Title: Equus caballus PITHD1, PITH domain containing 1

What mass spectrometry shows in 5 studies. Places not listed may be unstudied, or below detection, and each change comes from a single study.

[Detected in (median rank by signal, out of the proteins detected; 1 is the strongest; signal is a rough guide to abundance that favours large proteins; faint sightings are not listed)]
- superficial digital flexor tendon [#1200 of 4600 (1 study)]
- right atrium [#1200 of 3900 (2 studies, 970 to 1400)]
- deep digital flexor tendon [#1200 of 3900 (1 study)]
- left atrium [#1100 of 3100 (3 studies, 750 to 1300)]
- articular cartilage [#1100 of 3000 (1 study)]
- common digital extensor tendon [#1300 of 3800 (1 study)]
- right ventricle [#1500 of 4600 (1 study)]
- left ventricle [#1400 of 3600 (2 studies, 1200 to 1500)]